# TPM2, Tropomyosin beta chain, Gallus gallus

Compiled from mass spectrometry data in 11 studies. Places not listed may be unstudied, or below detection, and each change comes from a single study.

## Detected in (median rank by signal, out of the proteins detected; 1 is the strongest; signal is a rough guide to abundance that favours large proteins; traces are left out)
- embryonic fibroblasts: no. 110 of 2300 (1 study)
- breast muscle: no. 70 of 840 (2 studies, 25 to 120)
- chondrogenic micromass culture: no. 800 of 5900 (1 study)
- bursa of Fabricius (Gallus gallus with Reticuloendotheliosis virus): no. 800 of 5600 (1 study)
- DT40 cells: no. 870 of 6100 (1 study)
- liver: no. 990 of 5300 (1 study)
- DF-1 cells: no. 1000 of 2800 (1 study)
- midbrain: no. 1500 of 5800 (1 study)
- DF-1 cells (Gallus gallus with Infectious bursal disease virus): no. 1100 of 2900 (1 study)
- skeletal muscle: no. 680 of 1000 (1 study)
- brain: no. 3700 of 6300 (1 study)

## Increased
- day 15 vs day 1 of chondrogenic culture [chondrogenic micromass cultures from chicken embryonic limb bud chondroprogenitor cells]: 4.2x (n=3)
- day 6 vs day 1 of chondrogenic culture [chondrogenic micromass cultures from chicken embryonic limb bud chondroprogenitor cells]: 2.1x (n=3)